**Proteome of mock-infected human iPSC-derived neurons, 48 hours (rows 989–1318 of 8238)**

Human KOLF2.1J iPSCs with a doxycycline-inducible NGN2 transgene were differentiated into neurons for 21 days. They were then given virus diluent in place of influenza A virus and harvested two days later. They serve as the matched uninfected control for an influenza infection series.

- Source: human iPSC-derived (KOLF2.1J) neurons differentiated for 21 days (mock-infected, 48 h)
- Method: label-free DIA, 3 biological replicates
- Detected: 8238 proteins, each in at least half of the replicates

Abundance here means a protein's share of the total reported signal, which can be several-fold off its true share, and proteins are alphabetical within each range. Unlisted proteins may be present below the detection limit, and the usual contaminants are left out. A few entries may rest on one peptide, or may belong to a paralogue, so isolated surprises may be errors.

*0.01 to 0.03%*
4-aminobutyrate aminotransferase, mitochondrial (ABAT) [P80404]; Apoptotic chromatin condensation inducer in the nucleus (ACIN1) [Q9UKV3]; Fatty acid CoA ligase Acsl3 (ACSL3) [O95573]; Adenylosuccinate synthetase isozyme 2 (ADSS2) [P30520]; Acylglycerol kinase, mitochondrial (AGK) [Q53H12]; Adenosylhomocysteinase 3 (AHCYL2) [Q96HN2]; Protein AHNAK2 (AHNAK2) [Q8IVF2]; Apoptosis-inducing factor 1, mitochondrial (AIFM1) [O95831]; Aflatoxin B1 aldehyde reductase member 2 (AKR7A2/AKR7L) [O43488]; AP-3 complex subunit mu-1 (AP3M1) [Q9Y2T2]; Acylamino-acid-releasing enzyme (APEH) [P13798]; Apoptosis inhibitor 5 (API5) [Q9BZZ5]; Probable bifunctional dTTP/UTP pyrophosphatase/methyltransferase protein (ASMTL) [O95671]; Outer mitochondrial transmembrane helix translocase (ATAD1) [Q8NBU5]; Atlastin-1 (ATL1) [Q8WXF7].
Sodium/potassium-transporting ATPase subunit alpha-1 (ATP1A1) [P05023]; Sarcoplasmic/endoplasmic reticulum calcium ATPase 2 (ATP2A2) [P16615]; ATP synthase F(1) complex subunit epsilon, mitochondrial (ATP5F1E/ATP5F1EP2) [P56381]; ATP synthase F(0) complex subunit j, mitochondrial (ATP5MJ) [P56378]; V-type proton ATPase 16 kDa proteolipid subunit c (ATP6V0C) [P27449]; V-type proton ATPase subunit D (ATP6V1D) [Q9Y5K8]; V-type proton ATPase subunit G 2 (ATP6V1G2) [O95670]; B-cell receptor-associated protein 31 (BCAP31) [P51572]; Seipin (BSCL2) [Q96G97]; eIF5-mimic protein 2 (BZW1) [Q7L1Q6]; Calcyclin-binding protein (CACYBP) [Q9HB71]; Calbindin (CALB1) [P05937]; CaM kinase-like vesicle-associated protein (CAMKV) [Q8NCB2]; Calpain-1 catalytic subunit (CAPN1) [P07384]; Caprin-1 (CAPRIN1) [Q14444].
Histone-arginine methyltransferase CARM1 (CARM1) [Q86X55]; Core-binding factor subunit beta (CBFB) [Q13951]; Carbonyl reductase [NADPH] 1 (CBR1) [P16152]; Cadherin-2 (CDH2) [P19022]; Protein CDV3 homolog (CDV3) [Q9UKY7]; Centromere protein V (CENPV) [Q7Z7K6]; CDGSH iron-sulfur domain-containing protein 1 (CISD1) [Q9NZ45]; CDGSH iron-sulfur domain-containing protein 2 (CISD2) [Q8N5K1]; Chloride intracellular channel protein 4 (CLIC4) [Q9Y696]; Catechol O-methyltransferase (COMT) [P21964]; Coatomer subunit epsilon (COPE) [O14579]; Coatomer subunit gamma-2 (COPG2) [Q9UBF2]; COP9 signalosome complex subunit 2 (COPS2) [P61201]; COP9 signalosome complex subunit 3 (COPS3) [Q9UNS2]; COP9 signalosome complex subunit 6 (COPS6) [Q7L5N1].
Coatomer subunit zeta-1 (COPZ1) [P61923]; Cytochrome c oxidase subunit 5B, mitochondrial (COX5B) [P10606]; Capping protein-inhibiting regulator of actin dynamics (CRACD) [Q6ZU35]; Adapter molecule crk (CRK) [P46108]; Casein kinase II subunit alpha' (CSNK2A2) [P19784]; Cullin-2 (CUL2) [Q13617]; Cullin-3 (CUL3) [Q13618]; NADH-cytochrome b5 reductase 1 (CYB5R1) [Q9UHQ9]; Lanosterol 14-alpha demethylase (CYP51A1) [Q16850]; Cytohesin-3 (CYTH3/CYTH2/CYTH1) [O43739]; Dolichyl-diphosphooligosaccharide--protein glycosyltransferase subunit DAD1 (DAD1) [P61803]; Drebrin-like protein (DBNL) [Q9UJU6]; Dynactin subunit 4 (DCTN4) [Q9UJW0]; Derlin-1 (DERL1) [Q9BUN8]; Diablo IAP-binding mitochondrial protein (DIABLO) [Q9NR28].
GTP-binding protein Di-Ras1 (DIRAS1) [O95057]; Dihydrolipoyllysine-residue acetyltransferase component of pyruvate dehydrogenase complex, mitochondrial (DLAT) [P10515]; DnaJ homolog subfamily A member 1 (DNAJA1) [P31689]; DnaJ homolog subfamily B member 11 (DNAJB11) [Q9UBS4]; Dual specificity protein phosphatase 3 (DUSP3) [P51452]; Elongation factor 1-delta (EEF1D) [P29692]; Translation initiation factor eIF2B subunit gamma (EIF2B3) [Q9NR50]; Eukaryotic translation initiation factor 2 subunit 3 (EIF2S3/EIF2S3B) [P41091]; Eukaryotic translation initiation factor 3 subunit B (EIF3B) [P55884]; Eukaryotic translation initiation factor 3 subunit E (EIF3E) [P60228]; Eukaryotic translation initiation factor 3 subunit F (EIF3F) [O00303]; Eukaryotic translation initiation factor 3 subunit G (EIF3G) [O75821]; Eukaryotic translation initiation factor 4 gamma 1 (EIF4G1) [Q04637]; Eukaryotic translation initiation factor 6 (EIF6) [P56537]; Elongin-B (ELOB) [Q15370].
Elongin-C (ELOC) [Q15369]; Echinoderm microtubule-associated protein-like 4 (EML4) [Q9HC35]; Protein 4.1 (EPB41) [P11171]; Ephrin type-B receptor 2 (EPHB2) [P29323]; ELKS/Rab6-interacting/CAST family member 1 (ERC1) [Q8IUD2]; Acyl-CoA 6-desaturase (FADS2) [O95864]; Protein FAM98B (FAM98B) [Q52LJ0]; Fibroblast growth factor 13 (FGF13) [Q92913]; Formin-binding protein 1-like (FNBP1L) [Q5T0N5]; Ras GTPase-activating protein-binding protein 2 (G3BP2) [Q9UN86]; GTPase-activating protein and VPS9 domain-containing protein 1 (GAPVD1) [Q14C86]; Lysophospholipase D GDPD1 (GDPD1) [Q8N9F7]; Glutaminase kidney isoform, mitochondrial (GLS) [O94925]; Glia maturation factor beta (GMFB) [P60983]; Guanine nucleotide-binding protein-like 1 (GNL1) [P36915].
Glucosamine-6-phosphate deaminase 1 (GNPDA1/GNPDA2) [P46926]; Glycerol-3-phosphate dehydrogenase, mitochondrial (GPD2) [P43304]; G-protein-signaling modulator 1 (GPSM1) [Q86YR5]; Phospholipid hydroperoxide glutathione peroxidase GPX4 (GPX4) [P36969]; Eukaryotic peptide chain release factor GTP-binding subunit ERF3A (GSPT1/GSPT2) [P15170]; Glutathione synthetase (GSS) [P48637]; Glutathione S-transferase Mu 2 (GSTM2/GSTM4/GSTM1) [P28161]; Histone H1.10 (H1-10) [Q92522]; Signal peptide peptidase (HM13) [Q8TCT9]; Heterogeneous nuclear ribonucleoprotein L-like (HNRNPLL) [Q8WVV9]; Hypoxanthine-guanine phosphoribosyltransferase (HPRT1) [P00492]; Peroxisomal multifunctional enzyme type 2 (HSD17B4) [P51659]; E3 ubiquitin-protein ligase HUWE1 (HUWE1) [Q7Z6Z7]; Isoleucine--tRNA ligase, mitochondrial (IARS2) [Q9NSE4]; Isocitrate dehydrogenase [NAD] subunit alpha, mitochondrial (IDH3A) [P50213].
Immunity-related GTPase family Q protein (IRGQ) [Q8WZA9]; Isochorismatase domain-containing protein 1 (ISOC1) [Q96CN7]; Inosine triphosphate pyrophosphatase (ITPA) [Q9BY32]; Kelch repeat and BTB domain-containing protein 11 (KBTBD11) [O94819]; Kinase D-interacting substrate of 220 kDa (KIDINS220) [Q9ULH0]; Importin subunit alpha-7 (KPNA6) [O60684]; Lysosome-associated membrane glycoprotein 2 (LAMP2) [P13473]; Leucine--tRNA ligase, cytoplasmic (LARS1) [Q9P2J5]; Leucine-rich repeat and immunoglobulin-like domain-containing nogo receptor-interacting protein 1 (LINGO1) [Q96FE5]; Protein ERGIC-53 (LMAN1) [P49257]; Lamin-B2 (LMNB2) [Q03252]; Endoplasmic reticulum junction formation protein lunapark (LNPK) [Q9C0E8]; Lon protease homolog, mitochondrial (LONP1) [P36776]; Leucine-rich repeat-containing protein 40 (LRRC40) [Q9H9A6]; Leucine-rich repeat-containing protein 57 (LRRC57) [Q8N9N7].
Protein mago nashi homolog (MAGOH/MAGOHB) [P61326]; Microtubule-associated protein 1A (MAP1A) [P78559]; Microtubule-associated protein 1S (MAP1S) [Q66K74]; LRP chaperone MESD (MESD) [Q14696]; Myelin protein zero-like protein 1 (MPZL1) [O95297]; Microtubule cross-linking factor 3 (MTCL3) [Q5TF21]; Myotrophin (MTPN) [P58546]; Mevalonate kinase (MVK) [Q03426]; MYG1 exonuclease (MYG1) [Q9HB07]; Myosin-IIIb (MYO3B) [Q8WXR4]; Nicotinamide phosphoribosyltransferase (NAMPT) [P43490]; NAD(P)H-hydrate epimerase (NAXE) [Q8NCW5]; Cytochrome c oxidase subunit NDUFA4 (NDUFA4) [O00483]; NADH dehydrogenase [ubiquinone] flavoprotein 1, mitochondrial (NDUFV1) [P49821]; Neogenin (NEO1) [Q92859].
Protein NipSnap homolog 2 (NIPSNAP2) [O75323]; Cytosolic purine 5'-nucleotidase (NT5C2) [P49902]; Ornithine aminotransferase, mitochondrial (OAT) [P04181]; P2X purinoceptor 3 (P2RX3) [P56373]; Polyadenylate-binding protein 2 (PABPN1/PABPN1L) [Q86U42]; Phosphofurin acidic cluster sorting protein 1 (PACS1) [Q6VY07]; Prenylcysteine oxidase 1-like (PCYOX1L) [Q8NBM8]; Programmed cell death 6-interacting protein (PDCD6IP) [Q8WUM4]; Retinal rod rhodopsin-sensitive cGMP 3',5'-cyclic phosphodiesterase subunit delta (PDE6D) [O43924]; ATP-dependent 6-phosphofructokinase, platelet type (PFKP) [Q01813]; Membrane-associated progesterone receptor component 1 (PGRMC1) [O00264]; Putative phospholipase B-like 2 (PLBD2) [Q8NHP8]; Inactive phospholipase C-like protein 1 (PLCL1) [Q15111]; Plexin-A1 (PLXNA1/PLXNA2) [Q9UIW2]; Purine nucleoside phosphorylase (PNP) [P00491].
Amidophosphoribosyltransferase (PPAT) [Q06203]; Liprin-alpha-3 (PPFIA3) [O75145]; Serine/threonine-protein phosphatase 2A 56 kDa regulatory subunit epsilon isoform (PPP2R5E) [Q16537]; Prolyl endopeptidase-like (PREPL) [Q4J6C6]; Pre-mRNA-processing factor 19 (PRPF19) [Q9UMS4]; Proline-rich protein 36 (PRR36) [Q9H6K5]; 26S proteasome non-ATPase regulatory subunit 4 (PSMD4) [P55036]; Paraspeckle component 1 (PSPC1) [Q8WXF1]; Receptor-type tyrosine-protein phosphatase S (PTPRS) [Q13332]; Glutamine--tRNA ligase (QARS1) [P47897]; Ras-related protein Rab-21 (RAB21) [Q9UL25]; Ras-related protein Rab-3B (RAB3B) [P20337]; Ras-related protein Rab-5A (RAB5A) [P20339]; Rab GTPase-activating protein 1 (RABGAP1) [Q9Y3P9]; RNA-binding protein 39 (RBM39) [Q14498].
RNA-binding protein 8A (RBM8A) [Q9Y5S9]; GTP-binding protein Rheb (RHEB) [Q15382]; Regulating synaptic membrane exocytosis protein 1 (RIMS1) [Q86UR5]; RNA-binding protein with serine-rich domain 1 (RNPS1) [Q15287]; Ribosomal protein S6 kinase alpha-3 (RPS6KA3) [P51812]; Histone deacetylase complex subunit SAP18 (SAP18) [O00422]; Ribosome maturation protein SBDS (SBDS) [Q9Y3A5]; Secretory carrier-associated membrane protein 5 (SCAMP5) [Q8TAC9]; Succinate dehydrogenase [ubiquinone] flavoprotein subunit, mitochondrial (SDHA) [P31040]; Succinate dehydrogenase [ubiquinone] iron-sulfur subunit, mitochondrial (SDHB) [P21912]; Signal peptidase complex catalytic subunit SEC11A (SEC11A) [P67812]; Protein transport protein Sec23A (SEC23A) [Q15436]; Protein transport protein Sec31A (SEC31A) [O94979]; SEC14 domain and spectrin repeat-containing protein 1 (SESTD1) [Q86VW0]; Splicing factor 3B subunit 1 (SF3B1) [O75533].
Splicing factor 3B subunit 2 (SF3B2) [Q13435]; Splicing factor 3B subunit 3 (SF3B3) [Q15393]; SH3 domain-binding glutamic acid-rich-like protein 2 (SH3BGRL2) [Q9UJC5]; Endophilin-B1 (SH3GLB1) [Q9Y371]; Shootin-1 (SHTN1) [A0MZ66]; Vesicular glutamate transporter 2 (SLC17A6) [Q9P2U8]; Large neutral amino acids transporter small subunit 1 (SLC7A5) [Q01650]; Synaptosomal-associated protein 25 (SNAP25) [P60880]; NHP2-like protein 1 (SNU13) [P55769]; Sorting nexin-4 (SNX4) [O95219]; Superoxide dismutase [Mn], mitochondrial (SOD2) [P04179]; Spectrin beta chain, non-erythrocytic 2 (SPTBN2) [O15020]; SRC kinase signaling inhibitor 1 (SRCIN1) [Q9C0H9]; Serine/arginine-rich splicing factor 10 (SRSF10) [O75494]; Serine/arginine-rich splicing factor 9 (SRSF9) [Q13242].
FACT complex subunit SSRP1 (SSRP1) [Q08945]; SURP and G-patch domain-containing protein 2 (SUGP2) [Q8IX01]; Transcription factor A, mitochondrial (TFAM) [Q00059]; Protein TFG (TFG) [Q92734]; TIP41-like protein (TIPRL) [O75663]; Transmembrane protein 11, mitochondrial (TMEM11) [P17152]; Lamina-associated polypeptide 2, isoforms beta/gamma (TMPO) [P42167]; Thioredoxin-related transmembrane protein 4 (TMX4) [Q9H1E5]; Transportin-2 (TNPO2) [O14787]; TP53-binding protein 1 (TP53BP1) [Q12888]; Tripartite motif-containing protein 3 (TRIM3) [O75382]; Triple functional domain protein (TRIO) [O75962]; Twinfilin-1 (TWF1) [Q12792]; Ubiquitin recognition factor in ER-associated degradation protein 1 (UFD1) [Q92890]; General vesicular transport factor p115 (USO1) [O60763].
Ubiquitin carboxyl-terminal hydrolase 7 (USP7) [Q93009]; Ubiquitin carboxyl-terminal hydrolase 9Y (USP9Y/USP9X) [O00507]; Vitamin K epoxide reductase complex subunit 1-like protein 1 (VKORC1L1) [Q8N0U8]; WW domain-binding protein 2 (WBP2) [Q969T9]; WD repeat-containing protein 37 (WDR37) [Q9Y2I8]; WD repeat-containing protein 82 (WDR82) [Q6UXN9].

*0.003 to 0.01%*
3-ketoacyl-CoA thiolase, mitochondrial (ACAA2) [P42765]; Acetyl-CoA carboxylase 1 (ACACA) [Q13085]; Isobutyryl-CoA dehydrogenase, mitochondrial (ACAD8) [Q9UKU7]; Acyl-coenzyme A thioesterase 9, mitochondrial (ACOT9) [Q9Y305]; AH receptor-interacting protein (AIP) [O00170]; AP-3 complex subunit beta-1 (AP3B1/AP3B2) [O00203]; Rho GTPase-activating protein 35 (ARHGAP35) [Q9NRY4]; ADP-ribosylation factor-like protein 6-interacting protein 1 (ARL6IP1) [Q15041]; Asparagine synthetase [glutamine-hydrolyzing] (ASNS) [P08243]; Caytaxin (ATCAY) [Q86WG3]; Bcl-2-associated transcription factor 1 (BCLAF1) [Q9NYF8]; Serine/threonine-protein kinase BRSK2 (BRSK2/BRSK1) [Q8IWQ3]; Mitotic checkpoint protein BUB3 (BUB3) [O43684]; Calpain-2 catalytic subunit (CAPN2) [P17655]; Leukocyte surface antigen CD47 (CD47) [Q08722]; Contactin-associated protein 1 (CNTNAP1) [P78357].
Carnitine O-acetyltransferase (CRAT) [P43155]; Casein kinase I isoform alpha-like (CSNK1A1L/CSNK1A1) [Q8N752]; Protein CutA (CUTA) [O60888]; Cytochrome c1, heme protein, mitochondrial (CYC1) [P08574]; Dynactin subunit 5 (DCTN5) [Q9BTE1]; Disks large homolog 3 (DLG3) [Q92796]; Auxilin (DNAJC6) [O75061]; Dr1-associated corepressor (DRAP1) [Q14919]; 116 kDa U5 small nuclear ribonucleoprotein component (EFTUD2) [Q15029]; Eukaryotic translation initiation factor 1A, X-chromosomal (EIF1AX/EIF1AY) [P47813]; Eukaryotic translation initiation factor 2 subunit 2 (EIF2S2) [P20042]; Eukaryotic translation initiation factor 3 subunit D (EIF3D) [O15371]; ELMO domain-containing protein 2 (ELMOD2) [Q8IZ81]; Endoplasmic reticulum-Golgi intermediate compartment protein 1 (ERGIC1) [Q969X5]; Erlin-2 (ERLIN2) [O94905]; ERO1-like protein alpha (ERO1A) [Q96HE7].
Exocyst complex component 4 (EXOC4) [Q96A65]; FAS-associated factor 2 (FAF2) [Q96CS3]; Oxaloacetate tautomerase FAHD1, mitochondrial (FAHD1) [Q6P587]; Mitochondrial fission 1 protein (FIS1) [Q9Y3D6]; Protein flightless-1 homolog (FLII) [Q13045]; Filamin-C (FLNC) [Q14315]; Tissue alpha-L-fucosidase (FUCA1) [P04066]; Gamma-glutamyl hydrolase (GGH) [Q92820]; Growth factor receptor-bound protein 2 (GRB2) [P62993]; GRIP1-associated protein 1 (GRIPAP1) [Q4V328]; Glutathione S-transferase A4 (GSTA4) [O15217]; General transcription factor II-I (GTF2I) [P78347]; Heterogeneous nuclear ribonucleoprotein F (HNRNPF) [P52597]; Heat shock 70 kDa protein 13 (HSPA13) [P48723]; Phosphatidylinositide phosphatase SAC2 (INPP5F) [Q9Y2H2]; Kinesin-like protein KIF1A (KIF1A) [Q12756].
Importin subunit alpha-1 (KPNA2) [P52292]; Importin subunit alpha-3 (KPNA4) [O00629]; Protein lin-28 homolog B (LIN28B) [Q6ZN17]; ADP-ribose glycohydrolase MACROD1 (MACROD1) [Q9BQ69]; Mitogen-activated protein kinase 3 (MAPK3) [P27361]; MTOR-associated protein MEAK7 (MEAK7) [Q6P9B6]; MMS19 nucleotide excision repair protein homolog (MMS19) [Q96T76]; Small ribosomal subunit protein uS11m (MRPS11) [P82912]; NADH-ubiquinone oxidoreductase chain 1 (MT-ND1) [P03886]; Mitochondrial carrier homolog 1 (MTCH1) [Q9NZJ7]; Metaxin-2 (MTX2) [O75431]; Unconventional myosin-Ic (MYO1C) [O00159]; N-alpha-acetyltransferase 15, NatA auxiliary subunit (NAA15) [Q9BXJ9]; NADH dehydrogenase [ubiquinone] 1 alpha subcomplex subunit 11 (NDUFA11) [Q86Y39]; NADH dehydrogenase [ubiquinone] 1 beta subcomplex subunit 6 (NDUFB6) [O95139]; NADH dehydrogenase [ubiquinone] iron-sulfur protein 5 (NDUFS5) [O43920].
Deaminated glutathione amidase (NIT1) [Q86X76]; Neurolysin, mitochondrial (NLN) [Q9BYT8]; Neurexin-2 (NRXN2) [Q9P2S2]; NSFL1 cofactor p47 (NSFL1C) [Q9UNZ2]; 5'-nucleotidase domain-containing protein 2 (NT5DC2) [Q9H857]; Diphosphoinositol polyphosphate phosphohydrolase 3-beta (NUDT11/NUDT4B/NUDT4/…) [Q96G61]; Propionyl-CoA carboxylase alpha chain, mitochondrial (PCCA) [P05165]; Phosphoribosylformylglycinamidine synthase (PFAS) [O15067]; Cytoplasmic phosphatidylinositol transfer protein 1 (PITPNC1) [Q9UKF7]; 1-phosphatidylinositol 4,5-bisphosphate phosphodiesterase eta-1 (PLCH1) [Q4KWH8]; Inositol hexakisphosphate and diphosphoinositol-pentakisphosphate kinase 2 (PPIP5K2/PPIP5K1) [O43314]; Protein phosphatase 1A (PPM1A/PPM1B) [P35813]; Protein phosphatase 1E (PPM1E) [Q8WY54]; Protein phosphatase 1H (PPM1H) [Q9ULR3]; Serine/threonine-protein phosphatase 5 (PPP5C) [P53041]; Glucosidase 2 subunit beta (PRKCSH) [P14314].
Pre-mRNA-processing-splicing factor 8 (PRPF8) [Q6P2Q9]; Phosphoribosyl pyrophosphate synthase-associated protein 2 (PRPSAP2) [O60256]; 26S proteasome non-ATPase regulatory subunit 8 (PSMD8) [P48556]; Proteasome inhibitor PI31 subunit (PSMF1) [Q92530]; Poly(U)-binding-splicing factor PUF60 (PUF60) [Q9UHX1]; Ras-related protein Rab-33A (RAB33A) [Q14088]; Ras-related protein Rab-35 (RAB35) [Q15286]; Ras-related protein Rab-4A (RAB4A) [P20338]; Histone-binding protein RBBP4 (RBBP4) [Q09028]; Large ribosomal subunit protein eL29 (RPL29) [P47914]; RNA 3'-terminal phosphate cyclase (RTCA) [O00442]; Signal peptidase complex catalytic subunit SEC11C (SEC11C) [Q9BY50]; Serpin H1 (SERPINH1) [P50454]; Splicing factor 1 (SF1) [Q15637]; U5 small nuclear ribonucleoprotein 200 kDa helicase (SNRNP200) [O75643]; Sorting nexin-1 (SNX1/SNX2) [Q13596].
Testican-3 (SPOCK3) [Q9BQ16]; Dolichyl-diphosphooligosaccharide--protein glycosyltransferase subunit STT3B (STT3B) [Q8TCJ2]; Small ubiquitin-related modifier 4 (SUMO4/SUMO2/SUMO3) [Q6EEV6]; Synaptogyrin-1 (SYNGR1) [O43759]; Synaptotagmin-7 (SYT7) [O43581]; TRPM8 channel-associated factor 1 (TCAF1) [Q9Y4C2]; Testin (TES) [Q9UGI8]; Nucleolysin TIAR (TIAL1/TIA1) [Q01085]; Mitochondrial import inner membrane translocase subunit TIM50 (TIMM50) [Q3ZCQ8]; Transmembrane protein 126A (TMEM126A) [Q9H061]; Tripeptidyl-peptidase 1 (TPP1) [O14773]; Tubulin polymerization-promoting protein family member 3 (TPPP3) [Q9BW30]; SUMO-activating enzyme subunit 2 (UBA2) [Q9UBT2]; Ubiquitin-like modifier-activating enzyme 5 (UBA5) [Q9GZZ9]; Ubiquitin-like modifier-activating enzyme 6 (UBA6) [A0AVT1]; Ubiquitin-associated protein 2-like (UBAP2L) [Q14157].
Ubiquitin-conjugating enzyme E2 K (UBE2K) [P61086]; WD repeat-containing protein 7 (WDR7) [Q9Y4E6].